**Proteins in ultracentrifuged extracellular vesicles from human blood plasma of cognitively healthy adults**

Extracellular vesicles were pelleted by two rounds of ultracentrifugation, with a wash step, from platelet-free citrated plasma of cognitively healthy blood donors. These donors served as controls in a study of Alzheimer's disease and mild cognitive impairment. Ultracentrifugation favours yield over purity, so abundant soluble plasma proteins and lipoproteins sediment along with the vesicles.

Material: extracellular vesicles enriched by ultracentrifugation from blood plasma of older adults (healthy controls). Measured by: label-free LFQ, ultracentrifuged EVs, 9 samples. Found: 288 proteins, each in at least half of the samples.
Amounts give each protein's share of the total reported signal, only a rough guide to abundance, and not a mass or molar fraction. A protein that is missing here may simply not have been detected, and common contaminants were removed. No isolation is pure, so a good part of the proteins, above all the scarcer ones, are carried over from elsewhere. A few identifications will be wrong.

gene,accession,protein,share (ppm),annotated in
ALB,P02768,Albumin,370000,secreted
FGB,P02675,Fibrinogen beta chain,65000,secreted
C3,P01024,Complement C3,64000,secreted and cell surface
FGA,P02671,Fibrinogen alpha chain,57000,secreted
FGG,P02679,Fibrinogen gamma chain,46000,secreted
IGHM,P01871,Immunoglobulin heavy constant mu,44000,secreted and cell membrane
P0DOX7,P0DOX7,Immunoglobulin kappa light chain,44000,secreted and cell membrane
FN1,P02751,Fibronectin,42000,secreted and extracellular space
APOB,P04114,Apolipoprotein B-100,28000,cytoplasm and secreted
VWF,P04275,von Willebrand factor,24000,secreted and extracellular space
IGLL5/IGLC1,P0DOX8,Immunoglobulin lambda-1 light chain,23000,secreted and cell membrane
IGHG1,P0DOX5,Immunoglobulin gamma-1 heavy chain,19000,secreted and cell membrane
APOA1,P02647,Apolipoprotein A-I,15000,secreted
LPA,P08519,Apolipoprotein(a),14000,
IGLC3/IGLC2,P0DOY3,Immunoglobulin lambda constant 3,11000,secreted and cell membrane
HBB,P68871,Hemoglobin subunit beta,11000,
APOC3,P02656,Apolipoprotein C-III,9100,secreted
TF,P02787,Serotransferrin,8200,secreted
A2M,P01023,Alpha-2-macroglobulin,7800,secreted
APOE,P02649,Apolipoprotein E,6700,secreted and extracellular space
IGHA1,P01876,Immunoglobulin heavy constant alpha 1,6200,secreted and cell membrane
SERPINA1,P01009,Alpha-1-antitrypsin,5400,secreted and endoplasmic reticulum
ACTG1,P63261,"Actin, cytoplasmic 2",5000,cytoplasm and cytoskeleton
HP,P00738,Haptoglobin,4400,secreted
IGKC,P01834,Immunoglobulin kappa constant,4200,secreted and cell membrane
C4A,P0C0L4,Complement C4-A,4200,secreted and synapse
HBA1,P69905,Hemoglobin subunit alpha,3800,
JCHAIN,P01591,Immunoglobulin J chain,3100,secreted
CLU,P10909,Clusterin,2900,secreted and cytoplasm
FLNA,P21333,Filamin-A,2800,cytoplasm and cell cortex
C4BPA,P04003,C4b-binding protein alpha chain,2600,secreted
CFP,P27918,Properdin,2100,secreted
ITGA2B,P08514,Integrin alpha-IIb,2100,membrane
MYH9,P35579,Myosin-9,1800,cytoplasm and cytoskeleton
APOA4,P06727,Apolipoprotein A-IV,1700,secreted
C1QC,P02747,Complement C1q subcomponent subunit C,1400,secreted and cell surface
TLN1,Q9Y490,Talin-1,1400,cell projection and ruffle membrane
ITGB3,P05106,Integrin beta-3,1400,cell membrane and cell projection
CD5L,O43866,CD5 antigen-like,1300,secreted and cytoplasm
GC,P02774,Vitamin D-binding protein,1200,secreted
CFH,P08603,Complement factor H,1100,secreted
C1QB,P02746,Complement C1q subcomponent subunit B,1000,secreted and cell surface
HPX,P02790,Hemopexin,1000,secreted
ITLN1,Q8WWA0,Intelectin-1,970,cell membrane and secreted
APOH,P02749,Beta-2-glycoprotein 1,950,secreted
ITLN2,Q8WWU7,Intelectin-2,890,secreted
IGHG2,P01859,Immunoglobulin heavy constant gamma 2,820,secreted and cell membrane
IGKV3-20,P01619,Immunoglobulin kappa variable 3-20,700,secreted and cell membrane
PPBP,P02775,Platelet basic protein,680,secreted
VTN,P04004,Vitronectin,670,secreted and extracellular space
IGHG3,P01860,Immunoglobulin heavy constant gamma 3,670,secreted and cell membrane
CP,P00450,Ceruloplasmin,670,secreted
AHSG,P02765,Alpha-2-HS-glycoprotein,640,secreted
TTR,P02766,Transthyretin,630,secreted and cytoplasm
F2,P00734,Prothrombin,630,secreted and extracellular space
OIT3,Q8WWZ8,Oncoprotein-induced transcript 3 protein,590,nucleus
KNG1,P01042,Kininogen-1,560,secreted and extracellular space
STOM,P27105,Stomatin,540,cell membrane and cytoplasm
P0DOX2,P0DOX2,Immunoglobulin alpha-2 heavy chain,530,secreted and cell membrane
C7,P10643,Complement component C7,520,secreted and target cell membrane
THBS1,P07996,Thrombospondin-1,520,secreted and cell surface
ORM1,P02763,Alpha-1-acid glycoprotein 1,510,secreted
ITIH2,P19823,Inter-alpha-trypsin inhibitor heavy chain H2,480,secreted
GSN,P06396,Gelsolin,450,cytoplasm and cytoskeleton
APOC1,P02654,Apolipoprotein C-I,450,secreted
VCL,P18206,Vinculin,450,cell membrane and cell junction
YWHAZ,P63104,14-3-3 protein zeta/delta,400,cytoplasm and melanosome
CFB,P00751,Complement factor B,400,secreted and cell surface
PLG,P00747,Plasminogen,390,secreted
SERPINA3,P01011,Alpha-1-antichymotrypsin,390,secreted
CFL1,P23528,Cofilin-1,380,nucleus and cytoplasm
ITIH4,Q14624,Inter-alpha-trypsin inhibitor heavy chain H4,370,secreted
MYL6,P60660,Myosin light polypeptide 6,360,
ACTN1,P12814,Alpha-actinin-1,360,cytoplasm and cytoskeleton
FERMT3,Q86UX7,Fermitin family homolog 3,350,cell projection and podosome
APOD,P05090,Apolipoprotein D,350,secreted
IGHG4,P01861,Immunoglobulin heavy constant gamma 4,320,secreted and cell membrane
C9,P02748,Complement component C9,290,secreted and target cell membrane
C5,P01031,Complement C5,290,secreted and target cell membrane
C1S,P09871,Complement C1s subcomponent,280,secreted and cell surface
UBA52/RPS27A/UBB/…,P62987,Ubiquitin-ribosomal protein eL40 fusion protein,280,cytoplasm and nucleus
APOA2,P02652,Apolipoprotein A-II,280,secreted
IGKV2-40/IGKV2D-40,A0A087WW87,Immunoglobulin kappa variable 2-40,260,secreted and cell membrane
APOL1,O14791,Apolipoprotein L1,250,secreted
RAP1B/RAP1BL,P61224,Ras-related protein Rap-1b,240,cell membrane and cytoplasm
GAPDH,P04406,Glyceraldehyde-3-phosphate dehydrogenase,240,cytoplasm and cytosol
C1R,P00736,Complement C1r subcomponent,230,secreted and cell surface
GNAI2,P04899,Guanine nucleotide-binding protein G(i) subunit alpha-2,220,cytoplasm and cytoskeleton
IGHV4-34/IGHV4-30-4/IGHV4-61/…,P06331,Immunoglobulin heavy variable 4-34,200,secreted and cell membrane
CRP,P02741,C-reactive protein,180,secreted
RAB27B,O00194,Ras-related protein Rab-27B,180,membrane and late endosome
ITIH1,P19827,Inter-alpha-trypsin inhibitor heavy chain H1,180,secreted
PF4,P02776,Platelet factor 4,170,secreted
S100A8,P05109,Protein S100-A8,170,secreted and cytoplasm
AMBP,P02760,Protein AMBP,170,secreted and endoplasmic reticulum
PROS1,P07225,Vitamin K-dependent protein S,170,secreted
TFRC,P02786,Transferrin receptor protein 1,170,cell membrane and melanosome
S100A9,P06702,Protein S100-A9,170,secreted and cytoplasm
SERPING1,P05155,Plasma protease C1 inhibitor,170,secreted
ATP2A3,Q93084,Sarcoplasmic/endoplasmic reticulum calcium ATPase 3,140,nucleus and endoplasmic reticulum
MYL12A/MYL12B,P19105,Myosin regulatory light chain 12A,140,
IGLV1-47,P01700,Immunoglobulin lambda variable 1-47,140,secreted and cell membrane
SERPINC1,P01008,Antithrombin-III,140,secreted and extracellular space
HLA-B,P01889,"HLA class I histocompatibility antigen, B alpha chain",140,cell membrane and endoplasmic reticulum
PON1,P27169,Serum paraoxonase/arylesterase 1,130,secreted and extracellular space
C4B,P0C0L5,Complement C4-B,130,secreted and synapse
HPR,P00739,Haptoglobin-related protein,130,secreted
IGHV5-51,A0A0C4DH38,Immunoglobulin heavy variable 5-51,130,secreted and cell membrane
SLC4A1,P02730,Band 3 anion transport protein,130,cell membrane and basolateral cell membrane
LIMS1,P48059,LIM and senescent cell antigen-like-containing domain protein 1,120,cell junction and focal adhesion
HYDIN,Q4G0P3,Hydrocephalus-inducing protein homolog,120,cell projection and cilium
CD36,P16671,Platelet glycoprotein 4,120,cell membrane and membrane raft
HLA-A,P04439,"HLA class I histocompatibility antigen, A alpha chain",120,cell membrane and endoplasmic reticulum
APCS,P02743,Serum amyloid P-component,120,secreted
ATP5F1A,P25705,"ATP synthase F(1) complex subunit alpha, mitochondrial",110,mitochondrion and cell membrane
TPM3,P06753,Tropomyosin alpha-3 chain,110,cytoplasm and cytoskeleton
IGLV3-25,P01717,Immunoglobulin lambda variable 3-25,110,secreted and cell membrane
APOC2,P02655,Apolipoprotein C-II,110,secreted
AGT,P01019,Angiotensinogen,110,secreted
IGHV3-7,P01780,Immunoglobulin heavy variable 3-7,100,secreted and cell membrane
PECAM1,P16284,Platelet endothelial cell adhesion molecule,99,cell membrane and membrane raft
LBP,P18428,Lipopolysaccharide-binding protein,97,secreted and cytoplasmic granule membrane
PGLYRP2,Q96PD5,N-acetylmuramoyl-L-alanine amidase,96,secreted and membrane
C6,P13671,Complement component C6,95,secreted and target cell membrane
HBD,P02042,Hemoglobin subunit delta,89,
SVEP1,Q4LDE5,"Sushi, von Willebrand factor type A, EGF and pentraxin domain-containing protein 1",86,secreted and nucleus
ATP5F1B,P06576,"ATP synthase F(1) complex subunit beta, mitochondrial",86,mitochondrion
GP9,P14770,Platelet glycoprotein IX,85,membrane
C8A,P07357,Complement component C8 alpha chain,84,secreted and target cell membrane
SERPINF2,P08697,Alpha-2-antiplasmin,83,secreted
SERPIND1,P05546,Heparin cofactor 2,82,
PPIA,P62937,Peptidyl-prolyl cis-trans isomerase A,82,cytoplasm and secreted
IGHV3-30-5/IGHV3-30,P0DP03,Immunoglobulin heavy variable 3-30-5,77,secreted and cell membrane
APOC4,P55056,Apolipoprotein C-IV,76,secreted
IGKV3D-11/IGKV3-11,A0A0A0MRZ8,Immunoglobulin kappa variable 3D-11,75,secreted and cell membrane
TUBA1B/TUBA1A/TUBA3D/…,P68363,Tubulin alpha-1B chain,75,cytoplasm and cytoskeleton
HSPA8,P11142,Heat shock cognate 71 kDa protein,72,cytoplasm and melanosome
MYH14,Q7Z406,Myosin-14,72,
GP1BB,P13224,Platelet glycoprotein Ib beta chain,70,membrane
PKM,P14618,Pyruvate kinase PKM,65,cytoplasm and nucleus
AZGP1,P25311,Zinc-alpha-2-glycoprotein,63,secreted
F8,P00451,Coagulation factor VIII,62,secreted and extracellular space
CA1,P00915,Carbonic anhydrase 1,61,cytoplasm
GP1BA,P07359,Platelet glycoprotein Ib alpha chain,59,membrane
APOA5,Q6Q788,Apolipoprotein A-V,59,secreted and early endosome
CALM3/CALM2/CALM1,P0DP25,Calmodulin-3,58,cytoplasm and cytoskeleton
ENO1,P06733,Alpha-enolase,57,cytoplasm and cell membrane
C1QA,P02745,Complement C1q subcomponent subunit A,56,secreted and cell surface
LGALS3BP,Q08380,Galectin-3-binding protein,52,secreted and extracellular space
PLEK,P08567,Pleckstrin,51,
HSPD1,P10809,"60 kDa heat shock protein, mitochondrial",51,mitochondrion
TPM4,P67936,Tropomyosin alpha-4 chain,50,cytoplasm and cytoskeleton
SOD2,P04179,"Superoxide dismutase [Mn], mitochondrial",50,mitochondrion
C4BPB,P20851,C4b-binding protein beta chain,48,secreted
C8B,P07358,Complement component C8 beta chain,47,secreted and target cell membrane
CD9,P21926,CD9 antigen,46,cell membrane and membrane
ECM1,Q16610,Extracellular matrix protein 1,45,secreted and extracellular space
YWHAE,P62258,14-3-3 protein epsilon,45,nucleus and cytoplasm
IGHV3-21/IGHV3-11,A0A0B4J1V1,Immunoglobulin heavy variable 3-21,44,secreted and cell membrane
IGKV2-24,A0A0C4DH68,Immunoglobulin kappa variable 2-24,43,secreted and cell membrane
FABP5,Q01469,Fatty acid-binding protein 5,43,cytoplasm and nucleus
C8G,P07360,Complement component C8 gamma chain,41,secreted and target cell membrane
CFI,P05156,Complement factor I,41,secreted and extracellular space
A1BG,P04217,Alpha-1B-glycoprotein,41,secreted
ITGA6,P23229,Integrin alpha-6,40,cell membrane
AFM,P43652,Afamin,40,secreted
PFN1,P07737,Profilin-1,38,cytoplasm and cytoskeleton
YWHAB,P31946,14-3-3 protein beta/alpha,38,cytoplasm and melanosome
LDHB,P07195,L-lactate dehydrogenase B chain,38,cytoplasm and mitochondrion
CANX,P27824,Calnexin,37,endoplasmic reticulum and mitochondrion
PARVB,Q9HBI1,Beta-parvin,37,cell junction and focal adhesion
SLC2A1,P11166,"Solute carrier family 2, facilitated glucose transporter member 1",36,cell membrane and melanosome
IGKV1D-39/IGKV1-39,P04432,Immunoglobulin kappa variable 1D-39,36,secreted and cell membrane
RAB6A,P20340,Ras-related protein Rab-6A,35,Golgi and cytoplasmic vesicle
HRG,P04196,Histidine-rich glycoprotein,35,secreted
H4C1,P62805,Histone H4,34,nucleus and chromosome
LTBP1,Q14766,Latent-transforming growth factor beta-binding protein 1,34,secreted and extracellular space
RELN,P78509,Reelin,34,secreted and extracellular space
CAP1,Q01518,Adenylyl cyclase-associated protein 1,34,cell membrane
MMRN1,Q13201,Multimerin-1,34,secreted
F5,P12259,Coagulation factor V,33,secreted
SAA4,P35542,Serum amyloid A-4 protein,32,secreted
ITGB1,P05556,Integrin beta-1,32,cell membrane and cell projection
CFHR5,Q9BXR6,Complement factor H-related protein 5,31,secreted
HSP90AB1,P08238,Heat shock protein HSP 90-beta,30,cytoplasm and melanosome
ALDOA,P04075,Fructose-bisphosphate aldolase A,30,cytoplasm and myofibril
MSN,P26038,Moesin,29,cell membrane and cytoplasm
GNB1,P62873,Guanine nucleotide-binding protein G(I)/G(S)/G(T) subunit beta-1,29,
CLTC,Q00610,Clathrin heavy chain 1,29,cytoplasmic vesicle membrane and membrane
F11R,Q9Y624,Junctional adhesion molecule A,29,cell junction and tight junction
F13A1,P00488,Coagulation factor XIII A chain,29,cytoplasm and secreted
TUBB1,Q9H4B7,Tubulin beta-1 chain,29,cytoplasm and cytoskeleton
MYL9,P24844,Myosin regulatory light polypeptide 9,28,cytoplasm and cytoskeleton
APOM,O95445,Apolipoprotein M,28,secreted
TUBB4B/TUBB4A,P68371,Tubulin beta-4B chain,27,cytoplasm and cytoskeleton
SERPINA6,P08185,Corticosteroid-binding globulin,27,secreted
IDH2,P48735,"Isocitrate dehydrogenase [NADP], mitochondrial",27,mitochondrion
MFGE8,Q08431,Lactadherin,26,membrane and secreted
HSP90AA1,P07900,Heat shock protein HSP 90-alpha,26,nucleus and cytoplasm
TBXAS1,P24557,Thromboxane-A synthase,26,endoplasmic reticulum
EMILIN1,Q9Y6C2,EMILIN-1,25,secreted and extracellular space
LYZ,P61626,Lysozyme C,25,secreted
SERPINF1,P36955,Pigment epithelium-derived factor,25,secreted and melanosome
IGKV1-17,P01599,Immunoglobulin kappa variable 1-17,24,secreted and cell membrane
DSP,P15924,Desmoplakin,24,cell junction and desmosome
JUP,P14923,Junction plakoglobin,24,cell junction and adherens junction
IGHV3-72,A0A0B4J1Y9,Immunoglobulin heavy variable 3-72,23,secreted and cell membrane
ORM2,P19652,Alpha-1-acid glycoprotein 2,23,secreted
LGALS7,P47929,Galectin-7,22,cytoplasm and nucleus
VDAC3,Q9Y277,Non-selective voltage-gated ion channel VDAC3,22,mitochondrion and membrane
CYB5R3,P00387,NADH-cytochrome b5 reductase 3,22,endoplasmic reticulum and mitochondrion
F12,P00748,Coagulation factor XII,21,secreted
HSPG2,P98160,Basement membrane-specific heparan sulfate proteoglycan core protein,20,secreted and extracellular space
HSPA5,P11021,Endoplasmic reticulum chaperone BiP,20,endoplasmic reticulum and melanosome
CD47,Q08722,Leukocyte surface antigen CD47,20,cell membrane
GDI2,P50395,Rab GDP dissociation inhibitor beta,20,cytoplasm and membrane
TXN,P10599,Thioredoxin,19,nucleus and cytoplasm
ENDOD1,O94919,Endonuclease domain-containing 1 protein,19,secreted
LTF,P02788,Lactotransferrin,19,secreted and cytoplasmic granule
RSU1,Q15404,Ras suppressor protein 1,19,
CAPZA1,P52907,F-actin-capping protein subunit alpha-1,19,cytoplasm and cytoskeleton
ITGB2,P05107,Integrin beta-2,18,cell membrane and membrane raft
IGKV1-16,P04430,Immunoglobulin kappa variable 1-16,17,secreted and cell membrane
HSP90B1,P14625,Endoplasmin,17,endoplasmic reticulum and sarcoplasmic reticulum lumen
IGHD,P0DOX3,Immunoglobulin delta heavy chain,16,secreted and cell membrane
HABP2,Q14520,Factor VII-activating protease,16,secreted
YWHAH,Q04917,14-3-3 protein eta,16,
PTPRJ,Q12913,Receptor-type tyrosine-protein phosphatase eta,16,cell membrane and cell projection
ATP2A2,P16615,Sarcoplasmic/endoplasmic reticulum calcium ATPase 2,16,endoplasmic reticulum and sarcoplasmic reticulum membrane
F13B,P05160,Coagulation factor XIII B chain,15,secreted
GNAQ,P50148,Guanine nucleotide-binding protein G(q) subunit alpha,15,cell membrane and Golgi
YWHAG,P61981,14-3-3 protein gamma,15,cytoplasm and cytosol
H2AZ2/H2AZ1/H2AJ/…,Q71UI9,Histone H2A.V,15,nucleus and chromosome
RAB5C,P51148,Ras-related protein Rab-5C,14,cell membrane and early endosome membrane
PGK1,P00558,Phosphoglycerate kinase 1,14,cytoplasm and cytosol
CLIC1,O00299,Chloride intracellular channel protein 1,14,nucleus and cytoplasm
TUBA4A,P68366,Tubulin alpha-4A chain,13,cytoplasm and cytoskeleton
HSD17B4,P51659,Peroxisomal multifunctional enzyme type 2,13,peroxisome
HSPA1A/HSPA1B,P0DMV8,Heat shock 70 kDa protein 1A,13,cytoplasm and nucleus
CORO1A,P31146,Coronin-1A,13,cytoplasm and cytoskeleton
CAT,P04040,Catalase,12,peroxisome
PRDX1,Q06830,Peroxiredoxin-1,12,cytoplasm and melanosome
CAPZA2,P47755,F-actin-capping protein subunit alpha-2,12,
PTPRC,P08575,Receptor-type tyrosine-protein phosphatase C,12,cell membrane and membrane raft
SAA1,P0DJI8,Serum amyloid A-1 protein,12,secreted
ANXA2/ANXA2P2,P07355,Annexin A2,12,secreted and extracellular space
IGHV3-43D/IGHV3-9,P0DP04,Immunoglobulin heavy variable 3-43D,12,secreted and cell membrane
ITIH3,Q06033,Inter-alpha-trypsin inhibitor heavy chain H3,12,secreted
ACTR3,P61158,Actin-related protein 3,11,cytoplasm and cytoskeleton
STX7,O15400,Syntaxin-7,11,early endosome membrane
BSG,P35613,Basigin,11,melanosome and cell membrane
WDR1,O75083,WD repeat-containing protein 1,11,cytoplasm and cytoskeleton
RPN1,P04843,Dolichyl-diphosphooligosaccharide--protein glycosyltransferase subunit 1,10,endoplasmic reticulum and melanosome
FHOD1,Q9Y613,FH1/FH2 domain-containing protein 1,10,cytoplasm and cytoskeleton
IGKV4-1,P06312,Immunoglobulin kappa variable 4-1,9.8,secreted and cell membrane
LCP1,P13796,Plastin-2,9.7,cytoplasm and cytoskeleton
RAB14,P61106,Ras-related protein Rab-14,9.7,recycling endosome and early endosome membrane
ACTR2,P61160,Actin-related protein 2,9.7,cytoplasm and cytoskeleton
SPTA1,P02549,"Spectrin alpha chain, erythrocytic 1",9.5,cytoplasm and cytoskeleton
VDAC2,P45880,Non-selective voltage-gated ion channel VDAC2,9.4,mitochondrion and membrane
EPB42,P16452,Protein 4.2,9.3,cell membrane and cytoplasm
SNAP23,O00161,Synaptosomal-associated protein 23,8.9,cell membrane and synapse
RAC1/RAC3,P63000,Ras-related C3 botulinum toxin substrate 1,8.8,cell membrane and melanosome
ANXA1,P04083,Annexin A1,8.6,nucleus and cytoplasm
HSPE1,P61604,"10 kDa heat shock protein, mitochondrial",8.1,mitochondrion
KLKB1,P03952,Plasma kallikrein,7.9,secreted
IFITM3/IFITM1,Q01628,Interferon-induced transmembrane protein 3,7.8,cell membrane and late endosome membrane
TREML1,Q86YW5,Trem-like transcript 1 protein,7.6,cell membrane and cytoplasm
SELP,P16109,P-selectin,7.3,cell membrane
CD44,P16070,CD44 antigen,7.2,cell membrane and cell projection
IGHV3-64D,A0A0J9YX35,Immunoglobulin heavy variable 3-64D,6.3,secreted and cell membrane
VCP,P55072,Transitional endoplasmic reticulum ATPase,6.3,cytoplasm and cytosol
FLOT1,O75955,Flotillin-1,6.1,cell membrane and endosome
P4HB,P07237,Protein disulfide-isomerase,6.1,endoplasmic reticulum and melanosome
FBLN1,P23142,Fibulin-1,5.9,secreted and extracellular space
CAPN1,P07384,Calpain-1 catalytic subunit,5.8,cytoplasm and cell membrane
HLA-DRA,P01903,"HLA class II histocompatibility antigen, DR alpha chain",5.8,cell membrane and endoplasmic reticulum
EEF1A1P5/EEF1A1/EEF1A2,Q5VTE0,Putative elongation factor 1-alpha-like 3,5.8,cytoplasm
LCN2,P80188,Neutrophil gelatinase-associated lipocalin,5.8,secreted and cytoplasmic granule lumen
STX11,O75558,Syntaxin-11,5.6,membrane and Golgi
LDHA,P00338,L-lactate dehydrogenase A chain,5.4,cytoplasm
SRC,P12931,Proto-oncogene tyrosine-protein kinase Src,5.3,cell membrane and mitochondrion
ANK1,P16157,Ankyrin-1,5.3,cytoplasm and cytoskeleton
SPTB,P11277,"Spectrin beta chain, erythrocytic",5.2,cytoplasm and cytoskeleton
ATP1A1/ATP1A3,P05023,Sodium/potassium-transporting ATPase subunit alpha-1,5.1,cell membrane and basolateral cell membrane
ACTN4,O43707,Alpha-actinin-4,4.9,nucleus and cytoplasm
CA2,P00918,Carbonic anhydrase 2,3.7,cytoplasm and cell membrane
GLIPR2,Q9H4G4,Golgi-associated plant pathogenesis-related protein 1,2.1,Golgi

Values are each protein's share of the total signal, not absolute amounts. Albumin, fibrinogen chains, complement C3, immunoglobulins and apolipoprotein B lead the list, so much of the pellet is co-sedimented plasma protein and lipoprotein rather than vesicle cargo. Platelet proteins such as integrin alpha-IIb, integrin beta-3, talin-1, filamin-A and platelet basic protein point to platelet-derived vesicles. Hemoglobin chains indicate some red-cell material.